Metabolites detected by positive-mode LC-MS in healthy human scalp skin biopsies

Scalp punch biopsies came from healthy postmenopausal women who served as controls in a study of frontal fibrosing alopecia. In that disease, lymphocytes attack the upper part of hair follicles and the follicles are replaced by scar tissue. Solvent extracts were analysed by liquid chromatography–mass spectrometry in positive ionization mode.

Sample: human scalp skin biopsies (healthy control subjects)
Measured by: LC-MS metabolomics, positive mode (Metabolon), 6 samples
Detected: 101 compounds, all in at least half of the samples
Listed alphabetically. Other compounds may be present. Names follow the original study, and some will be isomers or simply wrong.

Name	Seen in
1-Methyladenosine	6/6
2-Aminoadipic acid	6/6
2-Methylbutyroylcarnitine	6/6
3-Dehydrocarnitine (tentative)	6/6
4-Acetamidobutanoic acid	6/6
4-Guanidinobutanoic acid	4/6
5'-Methylthioadenosine	6/6
Acetylcholine	6/6
Adenosine	6/6
ADMA or SDMA	6/6
Alanylleucine	4/6
Alanylphenylalanine	6/6
Alanylvaline	5/6
AMP	6/6
Arginine	6/6
Betaine	6/6
C-Glycosyltryptophan (tentative)	6/6
Caffeine	4/6
CAR 2:0	6/6
CAR 3:0	6/6
CAR 3:0;DC	6/6
CAR 4:0	6/6
CAR 5:0	6/6
CAR 5:1	6/6
CAR 6:0	6/6
CAR 8:0	6/6
Carnitine	6/6
Choline	6/6
cis-Urocanic acid	6/6
Citrulline	6/6
CMP	6/6
Creatine	6/6
Creatinine	6/6
Cysteine-glutathione disulfide	6/6
Cytidine	6/6
Deoxycarnitine	6/6
Ergothioneine	6/6
gamma-Glutamylisoleucine (tentative)	6/6
gamma-Glutamylleucine	6/6
gamma-Glutamyltyrosine	6/6
gamma-Glutamylvaline	6/6
Glutamic acid	6/6
Glutamic acid gamma-methyl ester	6/6
Glutamine	6/6
Glutarylcarnitine	3/6
Glutathione	6/6
Glutathione disulfide	6/6
Glycerophosphocholine	6/6
Glycylisoleucine	3/6
Glycylleucine	6/6
Glycylproline	6/6
Glycyltyrosine	3/6
Glycylvaline	3/6
GMP	6/6
Heme (tentative)	6/6
Histamine	6/6
Hydroxyisovalerylcarnitine	6/6
Imidazolepropionic acid	5/6
Indoleacetic acid	5/6
Isobutyrylcarnitine	6/6
Isoleucine	6/6
Isoleucylglycine	6/6
Isovalerylcarnitine	6/6
Kynurenine	6/6
Leucine	6/6
Leucylglycine	5/6
LPC 16:0	6/6
LPC 18:0	6/6
LPC 18:2	6/6
Lysine	6/6
Methionine	6/6
N-Acetylaspartic acid	6/6
N-Acetylaspartylglutamic acid	6/6
N-Acetylornithine	6/6
N1-Methyl-2-pyridone-5-carboxamide	5/6
N6-Acetyllysine	5/6
NAD+	6/6
Nicotinamide	6/6
Nicotinamide riboside (tentative)	6/6
NMN	6/6
Normetanephrine	6/6
Ophthalmic acid	6/6
Pantothenic acid	6/6
Paraxanthine	5/6
Phenylalanine	6/6
Phosphocholine	6/6
Pipecolic acid	6/6
Proline	6/6
Pyroglutamine (tentative)	6/6
Serylphenylalanine	6/6
Spermidine	6/6
Sphingosine	4/6
Stachydrine	6/6
Theobromine	6/6
Threonine	6/6
trans-4-Hydroxyproline	6/6
Tryptophan	6/6
Tryptophan betaine	6/6
Tyrosine	6/6
Urocanic acid	6/6
Valine	6/6

Both urocanic acid and its cis isomer were detected. Urocanic acid forms from histidine in the outer skin and is converted to the cis form by ultraviolet light. Short-chain acylcarnitines, gamma-glutamyl and other dipeptides, and the NAD+ pathway (nicotinamide, NMN, nicotinamide riboside) are well represented. Dietary compounds such as caffeine, paraxanthine and theobromine reflect intake and circulation rather than skin metabolism.